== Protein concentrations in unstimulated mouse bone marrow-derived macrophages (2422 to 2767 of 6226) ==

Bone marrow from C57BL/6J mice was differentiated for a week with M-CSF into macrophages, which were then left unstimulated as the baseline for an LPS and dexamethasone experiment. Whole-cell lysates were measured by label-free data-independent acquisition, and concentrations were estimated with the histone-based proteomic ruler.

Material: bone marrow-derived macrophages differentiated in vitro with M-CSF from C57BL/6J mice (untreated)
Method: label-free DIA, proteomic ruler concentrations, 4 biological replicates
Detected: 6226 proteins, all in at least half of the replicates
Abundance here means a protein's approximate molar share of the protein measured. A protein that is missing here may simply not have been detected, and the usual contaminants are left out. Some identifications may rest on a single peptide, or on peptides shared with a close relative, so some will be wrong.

Agfg1 [Q8K2K6]: 17 ppm; Dnajb1 [Q9QYJ3]: 17 ppm; Otulinl [Q3TVP5]: 17 ppm; Washc2 [Q6PGL7]: 17 ppm; Plrg1 [Q922V4]: 17 ppm; Cc2d1b [Q8BRN9]: 17 ppm; Rcn2 [Q8BP92]: 17 ppm; Pqbp1 [Q91VJ5]: 17 ppm; Impdh1 [P50096]: 17 ppm; Emb [P21995]: 17 ppm; Aldh7a1 [Q9DBF1]: 17 ppm; Vps51 [Q3UVL4]: 17 ppm; Epdr1 [Q99M71]: 17 ppm; Arih1 [Q9Z1K5]: 17 ppm; Seh1l [Q8R2U0]: 17 ppm.
Rbmxl1 [Q91VM5]: 17 ppm; Rbm25 [B2RY56]: 17 ppm; Baiap2 [Q8BKX1]: 17 ppm; Polr2h [Q923G2]: 17 ppm; Prune1 [Q8BIW1]: 17 ppm; Ube2g2 [P60605]: 17 ppm; Sh3glb2 [Q8R3V5]: 17 ppm; Kpna1 [Q60960]: 17 ppm; Supt5h [O55201]: 17 ppm; Ptpn12 [P35831]: 17 ppm; Dtd2 [Q8BHA3]: 17 ppm; Parp10 [Q8CIE4]: 17 ppm; Lrrc57 [Q9D1G5]: 17 ppm; Chd4 [Q6PDQ2]: 17 ppm; Smpdl3b [P58242]: 17 ppm.
Gbp7 [Q91Z40]: 17 ppm; Arpin [Q9D0A3]: 17 ppm; Agpat3 [Q9D517]: 17 ppm; Elof1 [P60003]: 17 ppm, found in 3 of 4; Oasl2 [Q9Z2F2]: 17 ppm; Mrps21 [P58059]: 17 ppm; Mtm1 [Q9Z2C5]: 17 ppm; Banf1 [O54962]: 17 ppm; Ssu72 [Q9CY97]: 17 ppm; Engase [Q8BX80]: 17 ppm; Cul3 [Q9JLV5]: 17 ppm; Aamp [J3QN89]: 17 ppm; Tmx4 [Q8C0L0]: 17 ppm; Pxn [Q8VI36]: 17 ppm; Acin1 [Q9JIX8]: 17 ppm.
Dnaja3 [Q99M87]: 17 ppm; Ipo4 [Q8VI75]: 17 ppm; Lcp2 [Q60787]: 17 ppm; Rpl22l1 [Q9D7S7]: 17 ppm; Clcn7 [O70496]: 17 ppm; Gde1 [Q9JL56]: 16 ppm; Psph [Q99LS3]: 16 ppm; Txnrd2 [Q9JLT4]: 16 ppm; Paip1 [Q8VE62]: 16 ppm; Ppp1r12c [Q3UMT1]: 16 ppm; Rwdd1 [Q9CQK7]: 16 ppm; Kif13b [A0A286YCV9]: 16 ppm; Sptlc2 [P97363]: 16 ppm; Ddrgk1 [Q80WW9]: 16 ppm; Iscu [Q9D7P6]: 16 ppm.
Ift22 [Q9DAI2]: 16 ppm; Gtf2f2 [Q8R0A0]: 16 ppm; Cttnbp2nl [Q99LJ0]: 16 ppm; Frmd8 [Q3UFK8]: 16 ppm; Tfam [P40630]: 16 ppm; Mtmr6 [Q8VE11]: 16 ppm; Bag6 [Q9Z1R2]: 16 ppm; Ube2a [Q9Z255]: 16 ppm; Npl [Q9DCJ9]: 16 ppm; Bag1 [Q60739]: 16 ppm; Cpq [Q9WVJ3]: 16 ppm; Sun2 [Q8BJS4]: 16 ppm; Spryd4 [Q91WK1]: 16 ppm; RtcA [Q9D7H3]: 16 ppm; Prpf4 [Q9DAW6]: 16 ppm.
Snx13 [Q6PHS6]: 16 ppm; Nisch [Q80TM9]: 16 ppm; Gtf2f1 [Q3THK3]: 16 ppm; Sf3a2 [G3UVU2]: 16 ppm; Eif1a [Q60872]: 16 ppm; Smarcd2 [Q99JR8]: 16 ppm; Bloc1s5 [Q8R015]: 16 ppm; Ilvbl [Q8BU33]: 16 ppm; Pspc1 [Q8R326]: 16 ppm; Ppp1r12a [Q9DBR7]: 16 ppm; Pik3r1 [P26450]: 16 ppm; Fdxr [Q61578]: 16 ppm; Zc3h15 [Q3TIV5]: 16 ppm; Scly [Q9JLI6]: 16 ppm; Fkbp5 [Q64378]: 16 ppm.
Jpt1 [P97825]: 16 ppm; Dguok [Q9QX60]: 16 ppm; Stab1 [G3X973]: 16 ppm; Slc30a7 [Q9JKN1]: 16 ppm; Dnajc5 [P60904]: 16 ppm; Pip4k2c [Q91XU3]: 16 ppm; Myd88 [P22366]: 16 ppm; Psmd10 [Q9Z2X2]: 16 ppm; Ccdc88b [Q4QRL3]: 16 ppm; Dok3 [Q9QZK7]: 16 ppm; Ppie [Q9QZH3]: 16 ppm; Ubtf [P25976]: 16 ppm; Zc3hav1 [D3Z5I1]: 16 ppm; Dctn6 [Q9WUB4]: 16 ppm; Polr2g [P62488]: 16 ppm.
Mindy1 [Q76LS9]: 16 ppm; Glyr1 [D3YYT1]: 16 ppm; Srxn1 [Q9D975]: 16 ppm; Mms19 [Q9D071]: 16 ppm; Fam3c [Q91VU0]: 16 ppm; Cpped1 [Q8BFS6]: 16 ppm; Dcun1d1 [Q9QZ73]: 16 ppm; Ube2q1 [Q7TSS2]: 16 ppm; Mtmr14 [Q8VEL2]: 16 ppm; Rnasel [Q05921]: 16 ppm; Bcap29 [Q61334]: 16 ppm; Cnn3 [Q9DAW9]: 15 ppm; Kctd12b [Q8C7J6]: 15 ppm; Adprs [Q8CG72]: 15 ppm; Ppp6r3 [Q922D4]: 15 ppm.
Gstm5 [P48774]: 15 ppm; Slc12a9 [Q99MR3]: 15 ppm; Abcc1 [O35379]: 15 ppm; Cactin [Q9CS00]: 15 ppm; Abcb7 [Q61102]: 15 ppm; Yipf3 [Q3UDR8]: 15 ppm; Hgsnat [Q3UDW8]: 15 ppm; Trir [Q9D735]: 15 ppm; Mov10 [P23249]: 15 ppm; Hspb1 [P14602]: 15 ppm; Wdr26 [A0A494BB75]: 15 ppm; Cfdp1 [O88271]: 15 ppm; Vrk1 [Q80X41]: 15 ppm; Tmod2 [Q9JKK7]: 15 ppm; Lancl1 [O89112]: 15 ppm.
Rabl6 [Q5U3K5]: 15 ppm; Slmap [Q3URD3]: 15 ppm; Cds2 [Q99L43]: 15 ppm; Kras [P32883]: 15 ppm; Cul5 [Q9D5V5]: 15 ppm; Tbcd [Q8BYA0]: 15 ppm; Stard3 [Q61542]: 15 ppm; Src [P05480]: 15 ppm; Usp8 [Q80U87]: 15 ppm; Frg1 [P97376]: 15 ppm; Fam98b [Q80VD1]: 15 ppm; Larp4 [Q8BWW4]: 15 ppm; Pfdn5 [Q9WU28]: 15 ppm; Brix1 [Q9DCA5]: 15 ppm; Mrps34 [Q9JIK9]: 15 ppm.
Ebna1bp2 [Q9D903]: 15 ppm; Pold1 [P52431]: 15 ppm; Dock10 [Q8BZN6]: 15 ppm; Supt6h [Q62383]: 15 ppm; Gfer [P56213]: 15 ppm; Ythdf3 [Q8BYK6]: 15 ppm; Pgm3 [Q9CYR6]: 15 ppm; Mthfs [Q9D110]: 15 ppm; Smarce1 [O54941]: 15 ppm; Ncbp2 [Q9CQ49]: 15 ppm; 4930447A16Rik [Q9D5F6]: 15 ppm; Larp1 [Q6ZQ58]: 15 ppm; Mrps23 [Q8VE22]: 15 ppm; Pip4k2b [Q80XI4]: 15 ppm; Iigp1 [Q9QZ85]: 15 ppm.
Itih3 [Q61704]: 15 ppm; Bclaf1 [Q8K019]: 15 ppm; Lmf2 [Q8C3X8]: 15 ppm; Nat2 [P50295]: 15 ppm; Myef2 [Q8C854]: 15 ppm; Yif1b [Q9CX30]: 15 ppm; Pdk1 [Q8BFP9]: 15 ppm; Isg20 [Q9JL16]: 15 ppm; Cript [O70333]: 15 ppm; Zpr1 [Q62384]: 15 ppm; Cstf2 [Q8BIQ5]: 15 ppm; Mrpl40 [Q9Z2Q5]: 15 ppm; Mrps10 [Q80ZK0]: 15 ppm; Dnph1 [Q80VJ3]: 15 ppm; Top2b [Q64511]: 15 ppm.
A2m [Q6GQT1]: 15 ppm; Gbp6 [A0A0G2JDV3]: 15 ppm; Nck1 [Q99M51]: 15 ppm; Cggbp1 [Q8BHG9]: 15 ppm; Pef1 [Q8BFY6]: 15 ppm; Exosc2 [Q8VBV3]: 15 ppm; Timm50 [Q9D880]: 15 ppm; Ciao1 [Q99KN2]: 15 ppm; Auh [Q9JLZ3]: 15 ppm; Mff [Q6PCP5]: 15 ppm; Tomm22 [Q9CPQ3]: 15 ppm; Get4 [Q9D1H7]: 14 ppm; Degs1 [O09005]: 14 ppm; Hnmt [Q91VF2]: 14 ppm; Cd40 [P27512]: 14 ppm.
Nfs1 [Q9Z1J3]: 14 ppm; Lsm3 [P62311]: 14 ppm; Cebpb [P28033]: 14 ppm; Fnbp1l [Q8K012]: 14 ppm; Aida [Q8C4Q6]: 14 ppm; Ercc6l [Q8BHK9]: 14 ppm; Eif2b4 [Q61749]: 14 ppm; Ndufaf2 [Q59J78]: 14 ppm; Stim1 [P70302]: 14 ppm; Tifa [Q793I8]: 14 ppm; Ifi30 [Q9ESY9]: 14 ppm; Ptpre [P49446]: 14 ppm; Camk1d [Q8BW96]: 14 ppm; Abcd3 [P55096]: 14 ppm; Ago2 [Q8CJG0]: 14 ppm.
Opa1 [P58281]: 14 ppm; Blnk [Q9QUN3]: 14 ppm; Ubqln2 [Q9QZM0]: 14 ppm; Naa25 [Q8BWZ3]: 14 ppm; Cox6a1 [P43024]: 14 ppm; Psmg2 [Q9EST4]: 14 ppm; Flot1 [O08917]: 14 ppm; Rbm22 [Q8BHS3]: 14 ppm; Crat [P47934]: 14 ppm; Elovl1 [Q9JLJ5]: 14 ppm; Appl2 [Q8K3G9]: 14 ppm; Atp5pf [P97450]: 14 ppm; Pigt [Q8BXQ2]: 14 ppm; Mpst [Q99J99]: 14 ppm; Cdk5rap3 [Q99LM2]: 14 ppm.
Mad2l1 [Q9Z1B5]: 14 ppm; Synj2bp [Q9D6K5]: 14 ppm; Snx18 [Q8C788]: 14 ppm; Cert1 [Q9EQG9]: 14 ppm; Snx30 [Q8CE50]: 14 ppm; Armc8 [G3X920]: 14 ppm; C3ar1 [O09047]: 14 ppm; Ciapin1 [Q8WTY4]: 14 ppm; Emc6 [Q9CQW0]: 14 ppm; Bzw2 [Q91VK1]: 14 ppm; Tmem97 [Q8VD00]: 14 ppm; Clns1a [Q923F1]: 14 ppm; Herc4 [Q6PAV2]: 14 ppm; Eif2b3 [B1AUN2]: 14 ppm; Pirb [P97484]: 14 ppm.
Cnpy4 [Q8BQ47]: 14 ppm; Wnk1 [P83741]: 14 ppm; Gclc [P97494]: 14 ppm; Spryd7 [Q3TFQ1]: 14 ppm; Ttc1 [Q91Z38]: 14 ppm; Ube3a [O08759]: 14 ppm; Tbk1 [Q9WUN2]: 14 ppm; Uprt [B1AVZ0]: 14 ppm; Ubxn4 [A0A0R4J078]: 14 ppm; Rab3gap2 [Q8BMG7]: 14 ppm; Ppp2r5a [Q6PD03]: 14 ppm; Vps4a [Q8VEJ9]: 14 ppm; Romo1 [P60603]: 14 ppm; Itih2 [Q61703]: 14 ppm; Mrpl9 [Q99N94]: 14 ppm.
Ufl1 [Q8CCJ3]: 14 ppm; Tex264 [E9Q137]: 14 ppm; Lrrc40 [Q9CRC8]: 14 ppm; Clec4a [Q9QZ15]: 14 ppm; Rbm17 [Q8JZX4]: 14 ppm; Tor1b [Q9ER41]: 14 ppm; Wdr12 [Q9JJA4]: 14 ppm; Nrbp1 [Q99J45]: 14 ppm; Agpat1 [A0A0R4J263]: 14 ppm; Ubl4a [P21126]: 13 ppm; Polr2e [Q80UW8]: 13 ppm; Epn1 [Q80VP1]: 13 ppm; Mta3 [Q924K8]: 13 ppm; Vps53 [Q8CCB4]: 13 ppm; Pde6d [O55057]: 13 ppm.
Smap1 [Q91VZ6]: 13 ppm; Sec62 [Q8BU14]: 13 ppm; Ppox [P51175]: 13 ppm; Nup155 [Q99P88]: 13 ppm; Cherp [Q8CGZ0]: 13 ppm; Thbs1 [P35441]: 13 ppm; Trappc11 [B2RXC1]: 13 ppm; Tmem214 [Q8BM55]: 13 ppm; Vcpip1 [Q8CDG3]: 13 ppm; Asap1 [Q9QWY8]: 13 ppm; Sel1l [Q9Z2G6]: 13 ppm; Slc25a43 [A2A3V2]: 13 ppm; Bcl2l11 [O54918]: 13 ppm; Pitpnm1 [O35954]: 13 ppm; Arhgef10l [A2AWP8]: 13 ppm.
Ado [Q6PDY2]: 13 ppm; Akt1 [P31750]: 13 ppm; Myh11 [A0A2R8VHF9]: 13 ppm; Ppp4r2 [Q0VGB7]: 13 ppm; Rbms1 [E9PZ21]: 13 ppm; Thumpd3 [P97770]: 13 ppm; Fgd3 [Q3TNB8]: 13 ppm; Eif2b1 [Q99LC8]: 13 ppm; Msto1 [Q2YDW2]: 13 ppm; Parvg [Q9ERD8]: 13 ppm; Mrps2 [Q924T2]: 13 ppm; Ccdc43 [Q9CR29]: 13 ppm; Tcerg1 [Q8CGF7]: 13 ppm; Dennd4a [E9Q8V6]: 13 ppm; Commd7 [Q8BG94]: 13 ppm.
Odr4 [Q4PJX1]: 13 ppm; Stx5 [Q8K1E0]: 13 ppm; Aldh4a1 [Q8CHT0]: 13 ppm; Txndc9 [Q9CQ79]: 13 ppm; Pxk [Q8BX57]: 13 ppm; Xab2 [Q9DCD2]: 13 ppm; Bloc1s2 [Q9CWG9]: 13 ppm; Srrm2 [Q8BTI8]: 13 ppm; Bid [P70444]: 13 ppm; Exosc8 [Q9D753]: 13 ppm; Gripap1 [Q8VD04]: 13 ppm; Ahcyl1 [Q80SW1]: 13 ppm; Ehbp1l1 [E9QP49]: 13 ppm; Cd9 [P40240]: 13 ppm; 5031439G07Rik [B1APX2]: 13 ppm.
Tmlhe [Q91ZE0]: 13 ppm; Rpa1 [Q8VEE4]: 13 ppm; Pip4p2 [Q9CZX7]: 13 ppm; Letmd1 [Q924L1]: 13 ppm; Trmt2a [Q8BNV1]: 13 ppm; Washc3 [Q9CR27]: 13 ppm; Polr2b [Q8CFI7]: 13 ppm; Emg1 [O35130]: 13 ppm; Snx10 [Q9CWT3]: 13 ppm; Lsm7 [Q9CQQ8]: 13 ppm; Ccar1 [Q8CH18]: 13 ppm; Prex1 [Q69ZK0]: 13 ppm; Ogt [Q8CGY8]: 13 ppm; Maoa [Q64133]: 13 ppm; Fam114a2 [Q8VE88]: 13 ppm.
Smdt1 [Q9DB10]: 13 ppm; Marchf5 [Q3KNM2]: 12 ppm; Rps6ka1 [F6Q8A4]: 12 ppm; Ppp1r9b [Q6R891]: 12 ppm; Clcc1 [Q99LI2]: 12 ppm; Ube2j1 [Q9JJZ4]: 12 ppm; Acox1 [Q9R0H0]: 12 ppm; Tango2 [P54797]: 12 ppm; Ctnnbl1 [Q9CWL8]: 12 ppm; Retreg3 [Q9CQV4]: 12 ppm; Arfgap3 [Q9D8S3]: 12 ppm; Golga5 [Q9QYE6]: 12 ppm; Gale [Q8R059]: 12 ppm; Serpinf1 [P97298]: 12 ppm; Hmbs [P22907]: 12 ppm.
Ipo9 [Q91YE6]: 12 ppm.